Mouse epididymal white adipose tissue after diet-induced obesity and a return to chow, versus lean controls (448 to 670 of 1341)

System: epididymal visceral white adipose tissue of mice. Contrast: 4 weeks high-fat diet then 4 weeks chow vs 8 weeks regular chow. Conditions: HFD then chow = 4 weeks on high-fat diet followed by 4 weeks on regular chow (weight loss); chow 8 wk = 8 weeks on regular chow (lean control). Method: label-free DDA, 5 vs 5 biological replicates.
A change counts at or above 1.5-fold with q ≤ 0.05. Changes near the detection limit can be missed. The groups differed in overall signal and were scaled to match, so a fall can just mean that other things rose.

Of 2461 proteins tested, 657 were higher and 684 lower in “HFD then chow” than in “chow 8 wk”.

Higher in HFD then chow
Gene,Description,Fold,Replicates agreeing
C1qa,Complement C1q subcomponent subunit A,3.8-fold,5/5
Ddi2,Protein DDI1 homolog 2,3.8-fold,5/5
Dab2,Disabled homolog 2,3.8-fold,5/5
Praf2,PRA1 family protein 2,3.8-fold,5/5
Strn,Striatin,3.7-fold,5/5
Sec23b,Protein transport protein Sec23B,3.7-fold,5/5
Appl2,DCC-interacting protein 13-beta,3.7-fold,5/5
Snx5,Sorting nexin-5,3.7-fold,5/5
Dstn,Destrin,3.7-fold,5/5
Stx8,Syntaxin-8,3.7-fold,5/5
Pcyt1a,Choline-phosphate cytidylyltransferase A,3.6-fold,5/5
Cpt1a,"Carnitine O-palmitoyltransferase 1, liver isoform",3.6-fold,5/5
Ccdc88a,Girdin,3.6-fold,5/5
Mogs,Mannosyl-oligosaccharide glucosidase,3.6-fold,5/5
Scarb2,Lysosome membrane protein 2,3.6-fold,5/5
Rcn3,Reticulocalbin-3,3.6-fold,5/5
Q6PIU9,Uncharacterized protein FLJ45252 homolog,3.6-fold,5/5
Ppp1r21,Protein phosphatase 1 regulatory subunit 21,3.6-fold,4/4
Sh3gl1,Endophilin-A2,3.6-fold,5/5
Aprt,Adenine phosphoribosyltransferase,3.5-fold,5/5
Arap1,"Arf-GAP with Rho-GAP domain, ANK repeat and PH domain-containing protein 1",3.5-fold,5/5
Tuba4a,Tubulin alpha-4A chain,3.5-fold,5/5
Gipc1,PDZ domain-containing protein GIPC1,3.5-fold,5/5
Swap70,Switch-associated protein 70,3.5-fold,5/5
Cndp2,Cytosolic non-specific dipeptidase,3.5-fold,5/5
Prkcd,Protein kinase C delta type,3.5-fold,5/5
Atp6v1a,V-type proton ATPase catalytic subunit A,3.4-fold,5/5
Ctsb,Cathepsin B,3.4-fold,5/5
Wnk1,Serine/threonine-protein kinase WNK1,3.4-fold,5/5
Postn,Periostin,3.4-fold,5/5
Npc2,NPC intracellular cholesterol transporter 2,3.4-fold,5/5
Pip4k2a,Phosphatidylinositol 5-phosphate 4-kinase type-2 alpha,3.4-fold,5/5
Abi1,Abl interactor 1,3.4-fold,5/5
Pkn1,Serine/threonine-protein kinase N1,3.4-fold,5/5
Gpsm3,G-protein-signaling modulator 3,3.3-fold,5/5
Snrpa,U1 small nuclear ribonucleoprotein A,3.3-fold,3/3
Pafah1b3,Platelet-activating factor acetylhydrolase IB subunit alpha1,3.3-fold,5/5
Luc7l3,Luc7-like protein 3,3.3-fold,5/5
Rpl22l1,Ribosomal protein eL22-like 1,3.3-fold,5/5
Hs1bp3,HCLS1-binding protein 3,3.3-fold,5/5
Acbd3,Golgi resident protein GCP60,3.3-fold,5/5
Efhd2,EF-hand domain-containing protein D2,3.3-fold,5/5
Baiap2,BAR/IMD domain-containing adapter protein 2,3.3-fold,5/5
Aspn,Asporin,3.3-fold,5/5
Anpep,Aminopeptidase N,3.3-fold,5/5
Ranbp2,E3 SUMO-protein ligase RanBP2,3.2-fold,4/5
Thy1,Thy-1 membrane glycoprotein,3.2-fold,5/5
Plek,Pleckstrin,3.2-fold,5/5
Snx9,Sorting nexin-9,3.2-fold,5/5
Akr1a1,Aldo-keto reductase family 1 member A1,3.2-fold,5/5
Rftn1,Raftlin,3.2-fold,5/5
Alcam,CD166 antigen,3.2-fold,5/5
Dhx9,ATP-dependent RNA helicase A,3.2-fold,5/5
Cap1,Adenylyl cyclase-associated protein 1,3.2-fold,5/5
Colgalt1,Procollagen galactosyltransferase 1,3.2-fold,5/5
Aebp1,Adipocyte enhancer-binding protein 1,3.2-fold,5/5
Col1a2,Collagen alpha-2(I) chain,3.2-fold,5/5
Irgm1,Immunity-related GTPase family M protein 1,3.1-fold,5/5
Pkm,Pyruvate kinase PKM,3.1-fold,5/5
Mtmr6,"Phosphatidylinositol-3,5-bisphosphate 3-phosphatase MTMR6",3.1-fold,4/4
Pepd,Xaa-Pro dipeptidase,3.1-fold,5/5
Comtd1,Catechol O-methyltransferase domain-containing protein 1,3.1-fold,5/5
Mrc1,Macrophage mannose receptor 1,3.1-fold,5/5
Rnh1,Ribonuclease inhibitor,3.1-fold,5/5
Agps,"Alkyldihydroxyacetonephosphate synthase, peroxisomal",3.1-fold,5/5
Naaa,N-acylethanolamine-hydrolyzing acid amidase,3-fold,5/5
Pdgfrb,Platelet-derived growth factor receptor beta,3-fold,5/5
Atp6v1b2,"V-type proton ATPase subunit B, brain isoform",3-fold,5/5
H1-1,Histone H1.1,3-fold,5/5
Samhd1,Deoxynucleoside triphosphate triphosphohydrolase SAMHD1,3-fold,5/5
Wdr1,WD repeat-containing protein 1,3-fold,5/5
Actl6a,Actin-like protein 6A,3-fold,5/5
Dnajc10,DnaJ homolog subfamily C member 10,3-fold,5/5
Dynll1,"Dynein light chain 1, cytoplasmic",3-fold,5/5
Fabp3,"Fatty acid-binding protein, heart",3-fold,5/5
Eea1,Early endosome antigen 1,3-fold,5/5
Slc25a12,"Electrogenic aspartate/glutamate antiporter SLC25A12, mitochondrial",3-fold,5/5
Nudt16,U8 snoRNA-decapping enzyme,3-fold,5/5
Aup1,Lipid droplet-regulating VLDL assembly factor AUP1,3-fold,5/5
Asah1,Acid ceramidase,3-fold,5/5
Vat1,Synaptic vesicle membrane protein VAT-1 homolog,2.9-fold,5/5
Thoc2,THO complex subunit 2,2.9-fold,5/5
Cstb,Cystatin-B,2.9-fold,5/5
Ubr4,E3 ubiquitin-protein ligase UBR4,2.9-fold,5/5
Sart3,"Spliceosome associated factor 3, U4/U6 recycling protein",2.9-fold,5/5
Arhgef7,Rho guanine nucleotide exchange factor 7,2.9-fold,5/5
Man2a1,Alpha-mannosidase 2,2.9-fold,5/5
Hmgcs2,"Hydroxymethylglutaryl-CoA synthase, mitochondrial",2.9-fold,5/5
Mta2,Metastasis-associated protein MTA2,2.9-fold,5/5
Atp6v0d1,V-type proton ATPase subunit d 1,2.9-fold,4/5
Fen1,Flap endonuclease 1,2.9-fold,5/5
Atp6v1d,V-type proton ATPase subunit D,2.9-fold,5/5
Atp6v1e1,V-type proton ATPase subunit E 1,2.9-fold,5/5
Actr3,Actin-related protein 3,2.9-fold,5/5
Grk6/Grk5,G protein-coupled receptor kinase 6,2.8-fold,5/5
Acot7,Cytosolic acyl coenzyme A thioester hydrolase,2.8-fold,5/5
Ktn1,Kinectin,2.8-fold,5/5
Prrc2c,Protein PRRC2C,2.8-fold,5/5
Washc1,WASH complex subunit 1,2.8-fold,5/5
Nrp1,Neuropilin-1,2.8-fold,4/4
Acin1,Apoptotic chromatin condensation inducer in the nucleus,2.8-fold,5/5
Hdgf,Hepatoma-derived growth factor,2.8-fold,5/5
Ecm1,Extracellular matrix protein 1,2.8-fold,4/5
Atp6v1c1,V-type proton ATPase subunit C 1,2.8-fold,5/5
Adap2,Arf-GAP with dual PH domain-containing protein 2,2.8-fold,5/5
Txndc12,Thioredoxin domain-containing protein 12,2.8-fold,5/5
Serpinb6,Serpin B6,2.8-fold,5/5
Lsp1,Lymphocyte-specific protein 1,2.8-fold,5/5
Eif5b,Eukaryotic translation initiation factor 5B,2.8-fold,5/5
Hnrnpul1,Heterogeneous nuclear ribonucleoprotein U-like protein 1,2.7-fold,5/5
Lmna,Prelamin-A/C,2.7-fold,5/5

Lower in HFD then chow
Gene,Protein name,Fold,Replicates agreeing
Sardh,"Sarcosine dehydrogenase, mitochondrial",3.8-fold,4/4
Czib,CXXC motif containing zinc binding protein,3.8-fold,4/4
Cav2,Caveolin-2,3.8-fold,3/3
Hibadh,"3-hydroxyisobutyrate dehydrogenase, mitochondrial",3.8-fold,5/5
Hspb1,Heat shock protein beta-1,3.8-fold,5/5
Qdpr,Dihydropteridine reductase,3.8-fold,5/5
Aplp2,Amyloid beta precursor like protein 2,3.8-fold,4/4
Tspo,Translocator protein,3.8-fold,5/5
Lyplal1,Lysophospholipase-like protein 1,3.7-fold,3/3
Slc1a5,Neutral amino acid transporter B(0),3.7-fold,5/5
Ndufa8,NADH dehydrogenase [ubiquinone] 1 alpha subcomplex subunit 8,3.7-fold,5/5
Pnpo,Pyridoxine-5'-phosphate oxidase,3.7-fold,2/2
Cavin1,Caveolae-associated protein 1,3.7-fold,5/5
Chdh,"Choline dehydrogenase, mitochondrial",3.7-fold,4/5
Mccc1,"Methylcrotonoyl-CoA carboxylase subunit alpha, mitochondrial",3.7-fold,5/5
Gpr15lg,Protein GPR15LG,3.7-fold,4/4
Ca2,Carbonic anhydrase 2,3.7-fold,5/5
Gsta4,Glutathione S-transferase A4,3.7-fold,5/5
Acy3,N-acyl-aromatic-L-amino acid amidohydrolase (carboxylate-forming),3.7-fold,4/4
Sucla2,"Succinate--CoA ligase [ADP-forming] subunit beta, mitochondrial",3.7-fold,5/5
Hddc3,"Guanosine-3',5'-bis(diphosphate) 3'-pyrophosphohydrolase MESH1",3.7-fold,4/4
Hbb-b2,Hemoglobin subunit beta-2,3.6-fold,5/5
Bcat2,"Branched-chain-amino-acid aminotransferase, mitochondrial",3.6-fold,5/5
Cluh,Clustered mitochondria protein homolog,3.6-fold,3/3
Tnks1bp1,182 kDa tankyrase-1-binding protein,3.6-fold,5/5
Abhd5,1-acylglycerol-3-phosphate O-acyltransferase ABHD5,3.6-fold,5/5
Hbb-b1,Hemoglobin subunit beta-1,3.6-fold,5/5
Islr,Immunoglobulin superfamily containing leucine-rich repeat protein,3.6-fold,2/2
Lin7c/Lin7a/Lin7b,Protein lin-7 homolog C,3.6-fold,5/5
Mup2,Major urinary protein 2,3.6-fold,5/5
Ldhb,L-lactate dehydrogenase B chain,3.6-fold,4/5
Cav1,Caveolin-1,3.6-fold,5/5
Ahcyl2,Putative adenosylhomocysteinase 3,3.6-fold,5/5
Tdrd7,Tudor domain-containing protein 7,3.6-fold,5/5
Synpo2,Synaptopodin-2,3.6-fold,5/5
Slc25a1,"Tricarboxylate transport protein, mitochondrial",3.5-fold,5/5
Stat5a,Signal transducer and activator of transcription 5A,3.5-fold,2/2
Hibch,"3-hydroxyisobutyryl-CoA hydrolase, mitochondrial",3.5-fold,5/5
Ptp4a2,Protein tyrosine phosphatase type IVA 2,3.5-fold,5/5
Acads,"Short-chain specific acyl-CoA dehydrogenase, mitochondrial",3.4-fold,5/5
Epb42,Protein 4.2,3.4-fold,4/5
Csrp1,Cysteine and glycine-rich protein 1,3.4-fold,4/5
H2-Q10,"H-2 class I histocompatibility antigen, Q10 alpha chain",3.4-fold,5/5
Dhrs7,Dehydrogenase/reductase SDR family member 7,3.4-fold,5/5
Itih2,Inter-alpha-trypsin inhibitor heavy chain H2,3.4-fold,5/5
Cyb5a,Cytochrome b5,3.4-fold,5/5
Echs1,"Enoyl-CoA hydratase, mitochondrial",3.4-fold,5/5
Mecr,"Enoyl-[acyl-carrier-protein] reductase, mitochondrial",3.4-fold,5/5
Atp5pb,"ATP synthase peripheral stalk subunit b, mitochondrial",3.4-fold,5/5
Cspg4,Chondroitin sulfate proteoglycan 4,3.4-fold,5/5
Ppp2r1b,Serine/threonine-protein phosphatase 2A 65 kDa regulatory subunit A beta isoform,3.4-fold,5/5
Dglucy,"D-glutamate cyclase, mitochondrial",3.3-fold,2/2
Pitrm1,"Presequence protease, mitochondrial",3.3-fold,5/5
Serpina1e,Alpha-1-antitrypsin 1-5,3.3-fold,5/5
Itih4,"Inter alpha-trypsin inhibitor, heavy chain 4",3.3-fold,5/5
Ca5b,"Carbonic anhydrase 5B, mitochondrial",3.3-fold,5/5
Msln,Mesothelin,3.3-fold,2/2
Pgrmc2,Membrane-associated progesterone receptor component 2,3.3-fold,5/5
Gbe1,"1,4-alpha-glucan-branching enzyme",3.3-fold,5/5
Jak1,Tyrosine-protein kinase JAK1,3.3-fold,5/5
Alg2,"Alpha-1,3/1,6-mannosyltransferase ALG2",3.3-fold,5/5
Adk,Adenosine kinase,3.3-fold,5/5
Afm,Afamin,3.3-fold,5/5
Lama4,Laminin subunit alpha-4,3.3-fold,5/5
Igfals,Insulin-like growth factor-binding protein complex acid labile subunit,3.3-fold,3/3
Apoa1,Apolipoprotein A-I,3.3-fold,5/5
F2,Prothrombin,3.2-fold,4/4
Pex19,Peroxisomal biogenesis factor 19,3.2-fold,5/5
Ppm1a,Protein phosphatase 1A,3.2-fold,5/5
Serpinf2,Alpha-2-antiplasmin,3.2-fold,5/5
Epb41,Protein 4.1,3.2-fold,4/5
Rimoc1,RAB7A-interacting MON1-CCZ1 complex subunit 1,3.2-fold,3/3
Adh1,Alcohol dehydrogenase 1,3.2-fold,5/5
Nid1,Nidogen-1,3.2-fold,5/5
Itga7,Integrin alpha-7,3.2-fold,5/5
Sdhb,"Succinate dehydrogenase [ubiquinone] iron-sulfur subunit, mitochondrial",3.2-fold,5/5
Bag5,BAG family molecular chaperone regulator 5,3.2-fold,3/3
Cpt2,"Carnitine O-palmitoyltransferase 2, mitochondrial",3.2-fold,5/5
Spta1,"Spectrin alpha chain, erythrocytic 1",3.2-fold,4/5
Fadd,FAS-associated death domain protein,3.2-fold,4/4
Dbt,"Lipoamide acyltransferase component of branched-chain alpha-keto acid dehydrogenase complex, mitochondrial",3.2-fold,5/5
Prps2,Ribose-phosphate pyrophosphokinase 2,3.1-fold,3/3
Comt,Catechol O-methyltransferase,3.1-fold,5/5
Pcyox1,Prenylcysteine oxidase 1,3.1-fold,5/5
Synpo,Synaptopodin,3.1-fold,5/5
Mpc2,Mitochondrial pyruvate carrier 2,3.1-fold,5/5
Pon1,Serum paraoxonase/arylesterase 1,3.1-fold,4/4
Ndrg2,Protein NDRG2,3.1-fold,3/3
Exoc8,Exocyst complex component 8,3.1-fold,5/5
Cdkn2c,Cyclin-dependent kinase 4 inhibitor C,3-fold,4/4
Acad11,Acyl-CoA dehydrogenase family member 11,3-fold,5/5
Aqp1,Aquaporin-1,3-fold,5/5
Cops7a,COP9 signalosome complex subunit 7a,3-fold,5/5
Nedd4,E3 ubiquitin-protein ligase NEDD4,3-fold,5/5
Abhd14b,Putative protein-lysine deacylase ABHD14B,3-fold,5/5
Msrb3,"Methionine-R-sulfoxide reductase B3, mitochondrial",3-fold,3/3
Gpd1,"Glycerol-3-phosphate dehydrogenase [NAD(+)], cytoplasmic",3-fold,5/5
Tmem120a,Transmembrane protein 120A,3-fold,5/5
Ddt,D-dopachrome decarboxylase,3-fold,5/5
Pts,6-pyruvoyl tetrahydrobiopterin synthase,3-fold,5/5
Galm,Galactose mutarotase,3-fold,5/5
Gc,Vitamin D-binding protein,3-fold,5/5
Fmo2,Dimethylaniline monooxygenase [N-oxide-forming] 2,2.9-fold,2/2
Nsdhl,"Sterol-4-alpha-carboxylate 3-dehydrogenase, decarboxylating",2.9-fold,5/5
Mettl26,Methyltransferase-like 26,2.9-fold,4/4
Ca1,Carbonic anhydrase 1,2.9-fold,4/5
Gpd1l,Glycerol-3-phosphate dehydrogenase 1-like protein,2.9-fold,5/5
Pgp,Glycerol-3-phosphate phosphatase,2.9-fold,5/5
Hebp1,Heme-binding protein 1,2.9-fold,5/5
Sntb2,Beta-2-syntrophin,2.9-fold,5/5
Gale,UDP-glucose 4-epimerase,2.9-fold,2/2
Sacm1l,Phosphatidylinositol-3-phosphatase SAC1,2.9-fold,5/5